Protein TALPID3 (Talpid3), Mus musculus

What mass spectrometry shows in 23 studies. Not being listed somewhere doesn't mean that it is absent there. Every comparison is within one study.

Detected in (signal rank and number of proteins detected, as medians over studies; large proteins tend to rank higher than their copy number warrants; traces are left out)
- round spermatids; no. 1900 of 6100 (2 studies, 1300 to 2500)
- E0771 cells; no. 2500 of 6000 (1 study)
- embryonic stem cells; no. 4200 of 7200 (4 studies, 3600 to 4500)
- T cells; no. 4100 of 6800 (2 studies, 3900 to 4200)
- testis; no. 4900 of 9500 (2 studies, 4600 to 5100)
- blood progenitor cells; no. 4500 of 8300 (1 study)
- Th2 cells; no. 5000 of 7200 (1 study)

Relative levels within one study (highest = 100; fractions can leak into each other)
- fractions of neural stem cells: cytosol 100, whole 57, nucleus 37

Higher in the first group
- 48 h of epiblast-like cell induction vs untreated, in mouse embryonic stem cells (E14TG2a) differentiated towards epiblast-like cells: 1.6-fold (n=4)
- postnatal day 5 vs day 2, in oocytes isolated from mouse ovaries: 11-fold (n=6)
- zygotene vs leptotene spermatocytes, in sorted male germ cells from mouse testis: 9.6-fold (n=3)
- early pachytene vs zygotene spermatocytes, in sorted male germ cells from mouse testis: 1.8-fold (n=3)

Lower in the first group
- LPS and IL-4 (24 h) vs naive, in CD19+ B cells sorted from lymph nodes of adult C57BL/6 mice: 6.3-fold (n=3)
- anti-CD40 + IL-4 (40 h) vs naive, in B cells purified from lymph nodes of adult C57BL/6 mice: 1.7-fold (n=3)
- cycloheximide (12 h) vs untreated (12 h), in cultured early preimplantation embryos of mice: 3.9-fold (n=2)
- 50 nM rapamycin (40 h) vs DMSO in Ctu1 knockout cells, in mouse EPP2 pancreatic cancer cells with doxycycline-induced Cas9: 1.5-fold (n=5)
- IL-4 and IL-33 vs untreated, in cultured primary mouse mast cells: 2.1-fold (n=4)
- IgE, IL-4 and IL-33 vs untreated, in cultured primary mouse mast cells: 3-fold (n=4)
- round spermatids vs late diplotene spermatocytes, in sorted male germ cells from mouse testis: 1.7-fold (n=3)

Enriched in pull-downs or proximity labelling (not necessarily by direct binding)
- FLAG-Eif4a2 PTC pull-down vs empty FLAG vector, in anti-FLAG pull-downs from Eif4a2-knockout mouse embryonic stem cells: quantified only in Eif4a2 PTC (n=3)
- PSD95 intrabody-TurboID vs control TurboID, in biotinylated proteins captured from hippocampal CA1 pyramidal neurons of mice: quantified only in PSD95-TurboID (n=4)
- Homer1 intrabody-TurboID vs control TurboID, in biotinylated proteins captured from hippocampal CA1 pyramidal neurons of mice: quantified only in Homer1-TurboID (n=4)

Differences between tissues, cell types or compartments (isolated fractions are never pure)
- nucleus vs whole cell input, in mouse neural stem cells: 1.6-fold lower (n=4)
- nucleus vs cytosol, in mouse neural stem cells: 2.7-fold lower (n=4)

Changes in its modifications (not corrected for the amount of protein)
- S333 phosphorylation (E9PV87): 4OHT induction of cRAF-ErT2 (2 h) vs non-induced, both with DMSO, in Erk1-knockout, Erk2-null mouse embryonic stem cells expressing analogue-sensitive Erk2 Q103A and inducible cRAF-ErT2: 2.4-fold higher (n=3)
- S333 phosphorylation (E9PV87): 1-NM-PP1 vs DMSO pretreatment, both with 4OHT induction, in Erk1-knockout, Erk2-null mouse embryonic stem cells expressing analogue-sensitive Erk2 Q103A and inducible cRAF-ErT2: 1.8-fold lower (n=3)